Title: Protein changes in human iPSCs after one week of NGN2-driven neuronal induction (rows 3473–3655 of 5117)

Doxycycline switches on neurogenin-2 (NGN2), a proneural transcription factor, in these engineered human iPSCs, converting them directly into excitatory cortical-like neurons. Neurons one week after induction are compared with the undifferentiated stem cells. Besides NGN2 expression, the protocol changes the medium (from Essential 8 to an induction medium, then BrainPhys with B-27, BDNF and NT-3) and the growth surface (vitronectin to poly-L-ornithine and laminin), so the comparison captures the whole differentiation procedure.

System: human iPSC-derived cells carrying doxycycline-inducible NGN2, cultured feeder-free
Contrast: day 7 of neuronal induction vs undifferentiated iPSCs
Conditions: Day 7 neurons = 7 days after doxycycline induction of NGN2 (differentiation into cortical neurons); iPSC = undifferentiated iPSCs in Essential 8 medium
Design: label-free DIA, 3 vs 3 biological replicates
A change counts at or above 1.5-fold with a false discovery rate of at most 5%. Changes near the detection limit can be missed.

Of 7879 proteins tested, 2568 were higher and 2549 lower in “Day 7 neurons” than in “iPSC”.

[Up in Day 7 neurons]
PSAP	2.2x, 3/3 agree, q=2e-05
VPS16	2.2x, 3/3 agree, q=4e-07
PXK	2.2x, 3/3 agree, q=4e-05
PPP1R11	2.2x, 3/3 agree, q=1e-05
NIPSNAP2	2.2x, 3/3 agree, q=1e-06
SLC25A44	2.2x, 2/2 agree, q=0.002
NDUFV3	2.2x, 3/3 agree, q=3e-06
ALG9	2.2x, 3/3 agree, q=7e-06
MPC2	2.2x, 3/3 agree, q=0.0001
CCDC88A	2.2x, 3/3 agree, q=5e-07
WDR19	2.2x, 3/3 agree, q=3e-06
BCKDHA	2.2x, 3/3 agree, q=2e-07
OSTF1	2.2x, 3/3 agree, q=1e-05
ARPC1A	2.2x, 3/3 agree, q=2e-07
EEIG2	2.2x, 3/3 agree, q=4e-06
VPS18	2.2x, 3/3 agree, q=2e-07
NADK2	2.2x, 3/3 agree, q=5e-06
PARD6A	2.2x, 3/3 agree, q=2e-06
SAT2	2.2x, 3/3 agree, q=3e-05
NDUFB5	2.2x, 3/3 agree, q=2e-06
CRADD	2.2x, 3/3 agree, q=9e-05
DNM3	2.2x, 3/3 agree, q=7e-07
SEMA4C	2.2x, 3/3 agree, q=2e-06
RAB4A	2.2x, 3/3 agree, q=5e-07
AFG1L	2.2x, 3/3 agree, q=8e-06
PKM	2.2x, 3/3 agree, q=8e-08
TIPRL	2.2x, 3/3 agree, q=8e-07
TSPYL5	2.2x, 3/3 agree, q=8e-05
AKAP10	2.2x, 3/3 agree, q=4e-06
TMEM94	2.2x, 2/2 agree, q=9e-05
ATP6V1F	2.2x, 3/3 agree, q=0.0003
ADO	2.2x, 3/3 agree, q=2e-06
MECR	2.2x, 3/3 agree, q=9e-06
RCOR3	2.2x, 3/3 agree, q=0.0005
RPS6KB1	2.2x, 3/3 agree, q=1e-05
SLC41A3	2.2x, 3/3 agree, q=5e-05
USP27X	2.2x, 3/3 agree, q=0.0004
HSPA13	2.2x, 3/3 agree, q=2e-06
RRAGA	2.2x, 3/3 agree, q=4e-05
KIAA0930	2.2x, 3/3 agree, q=3e-06
WRNIP1	2.2x, 3/3 agree, q=3e-07
APPL2	2.1x, 3/3 agree, q=6e-06
GBA2	2.1x, 3/3 agree, q=5e-07
MDP1	2.1x, 3/3 agree, q=0.002
NT5C3B	2.1x, 3/3 agree, q=1e-05
QPRT	2.1x, 3/3 agree, q=8e-07
DLD	2.1x, 3/3 agree, q=2e-07
MTCL2	2.1x, 3/3 agree, q=8e-06
ALDH6A1	2.1x, 3/3 agree, q=7e-08
PCGF3	2.1x, 3/3 agree, q=0.002
PRKAG2	2.1x, 3/3 agree, q=1e-06
SNX12	2.1x, 3/3 agree, q=2e-07
TMEM59L	2.1x, 3/3 agree, q=0.004
GABARAPL2	2.1x, 3/3 agree, q=1e-05
ACOT1	2.1x, 3/3 agree, q=7e-08
PRKAG1	2.1x, 3/3 agree, q=4e-07
GSTZ1	2.1x, 3/3 agree, q=1e-07
MARK3	2.1x, 3/3 agree, q=2e-07
PLEKHO1	2.1x, 3/3 agree, q=0.0005
COMMD9	2.1x, 3/3 agree, q=1e-06
TARS3	2.1x, 3/3 agree, q=2e-06
MACROH2A2	2.1x, 3/3 agree, q=8e-08
RAB14	2.1x, 3/3 agree, q=2e-07
SCAMP1	2.1x, 3/3 agree, q=1e-05
FUT8	2.1x, 3/3 agree, q=9e-06
LANCL2	2.1x, 3/3 agree, q=1e-07
VAMP4	2.1x, 3/3 agree, q=3e-05
CMIP	2.1x, 3/3 agree, q=2e-07
PLCG1	2.1x, 3/3 agree, q=2e-07
RTL8A	2.1x, 3/3 agree, q=2e-06
MEGF8	2.1x, 3/3 agree, q=1e-05
NUDT2	2.1x, 3/3 agree, q=4e-07
AKR1A1	2.1x, 3/3 agree, q=4e-08
CLDND1	2.1x, 3/3 agree, q=0.0003
TES	2.1x, 3/3 agree, q=2e-06
ANKMY2	2.1x, 3/3 agree, q=6e-06
DCUN1D3	2.1x, 3/3 agree, q=6e-06
EDEM3	2.1x, 3/3 agree, q=3e-06
C11orf68	2.1x, 3/3 agree, q=3e-07
NDUFB4	2.1x, 3/3 agree, q=5e-07
EIF2B3	2.1x, 3/3 agree, q=9e-08
HNRNPUL2	2.1x, 3/3 agree, q=1e-07
FSCN1	2.1x, 3/3 agree, q=2e-07
STARD3NL	2.1x, 3/3 agree, q=0.0002
CPNE1	2.1x, 3/3 agree, q=4e-08
TTC13	2.1x, 3/3 agree, q=0.0001
MTMR1	2.1x, 3/3 agree, q=5e-06
AHDC1	2.1x, 3/3 agree, q=9e-06
PPM1A	2.1x, 3/3 agree, q=5e-07
NDUFA9	2.1x, 3/3 agree, q=9e-08
FIG4	2.1x, 3/3 agree, q=0.0002
VPS41	2.1x, 3/3 agree, q=7e-07

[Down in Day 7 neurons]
PUS3	2x, 3/3 agree, q=0.0002
FUBP3	2x, 3/3 agree, q=4e-07
FCF1	2x, 2/2 agree, q=3e-05
RPS3	2x, 3/3 agree, q=3e-07
NEPRO	2x, 3/3 agree, q=2e-06
IPO8	2x, 3/3 agree, q=1e-06
OSTC	2x, 3/3 agree, q=5e-06
ZNF384	2x, 3/3 agree, q=3e-05
TMEM109	2x, 3/3 agree, q=7e-07
RPS2	2x, 3/3 agree, q=3e-07
NAA15	2x, 3/3 agree, q=7e-08
SIN3A	2x, 3/3 agree, q=9e-08
TENT2	2x, 2/2 agree, q=0.002
GABPA	2x, 3/3 agree, q=7e-07
ZC3H14	2x, 3/3 agree, q=9e-07
RRS1	2x, 3/3 agree, q=5e-07
BZW1	2x, 3/3 agree, q=7e-07
PLRG1	2x, 3/3 agree, q=4e-07
WIZ	2x, 3/3 agree, q=6e-06
RPS17	2x, 3/3 agree, q=8e-08
ALKBH8	2x, 2/2 agree, q=0.001
UBIAD1	2x, 3/3 agree, q=8e-06
KIAA1958	2x, 3/3 agree, q=0.006
SECISBP2	2x, 3/3 agree, q=0.0005
DPH5	2x, 3/3 agree, q=4e-06
CBS	2x, 3/3 agree, q=6e-08
EHMT2	2x, 3/3 agree, q=4e-07
RPS24	2x, 3/3 agree, q=3e-06
EIF4B	2x, 3/3 agree, q=3e-06
IMP3	2x, 3/3 agree, q=5e-07
POLR2I	2x, 3/3 agree, q=7e-06
MYH9	2x, 3/3 agree, q=8e-08
ARHGEF40	2x, 3/3 agree, q=3e-07
PANK1	2x, 3/3 agree, q=7e-05
OGFOD2	2x, 2/2 agree, q=0.005
OGDHL	2x, 2/2 agree, q=0.001
AMBRA1	2x, 3/3 agree, q=0.0002
CREB1	2x, 3/3 agree, q=5e-05
NUDT15	2x, 3/3 agree, q=3e-05
IDE	2x, 3/3 agree, q=1e-07
CASC3	2x, 3/3 agree, q=0.0001
ZNF141	2x, 2/2 agree, q=0.001
RPS16	2x, 3/3 agree, q=5e-07
POLDIP3	2x, 3/3 agree, q=3e-07
RPL36A/RPL36AL	2x, 3/3 agree, q=9e-07
RPS15A	2x, 3/3 agree, q=7e-08
ASPM	2x, 3/3 agree, q=1e-05
RPS7	2x, 3/3 agree, q=5e-06
BANP	2x, 3/3 agree, q=0.0004
SUPT6H	2x, 3/3 agree, q=2e-07
POM121	2x, 3/3 agree, q=3e-06
PARP1	2x, 3/3 agree, q=2e-07
SLC27A2	2x, 3/3 agree, q=1e-05
GIGYF2	2x, 3/3 agree, q=2e-06
TRABD	2x, 3/3 agree, q=1e-06
CCNL2	2x, 3/3 agree, q=0.0002
CCDC134	2x, 3/3 agree, q=2e-05
ADSL	2x, 3/3 agree, q=9e-07
SCAMP2	2x, 3/3 agree, q=1e-05
CWF19L1	2x, 3/3 agree, q=9e-07
UTP11	2x, 3/3 agree, q=9e-06
RPL9	2x, 3/3 agree, q=8e-08
PAF1	2x, 3/3 agree, q=7e-07
RPL4	2x, 3/3 agree, q=3e-07
TRMT112	2x, 3/3 agree, q=4e-06
XIAP	1.9x, 3/3 agree, q=3e-06
MIPEP	1.9x, 3/3 agree, q=6e-07
RPL10A	1.9x, 3/3 agree, q=2e-07
DCAF15	1.9x, 3/3 agree, q=3e-05
TOR3A	1.9x, 3/3 agree, q=0.0005
PPIE	1.9x, 3/3 agree, q=2e-06
RPL8	1.9x, 3/3 agree, q=7e-08
PHF10	1.9x, 3/3 agree, q=5e-05
PARG	1.9x, 3/3 agree, q=4e-07
ALDH18A1	1.9x, 3/3 agree, q=1e-07
CROCC	1.9x, 3/3 agree, q=9e-07
EP300	1.9x, 3/3 agree, q=7e-06
KANSL3	1.9x, 3/3 agree, q=2e-05
FKBP4	1.9x, 3/3 agree, q=1e-07
H1-1	1.9x, 3/3 agree, q=4e-05
MBTD1	1.9x, 3/3 agree, q=3e-06
DEK	1.9x, 3/3 agree, q=1e-07
KCTD3	1.9x, 3/3 agree, q=0.004
POLR3E	1.9x, 3/3 agree, q=2e-06
RPAP1	1.9x, 3/3 agree, q=7e-07
UBAC2	1.9x, 3/3 agree, q=4e-05
LRCH3	1.9x, 3/3 agree, q=2e-06
SPATS2L	1.9x, 3/3 agree, q=6e-06
COIL	1.9x, 3/3 agree, q=2e-06
SMN1	1.9x, 3/3 agree, q=5e-06
RPL23	1.9x, 3/3 agree, q=8e-08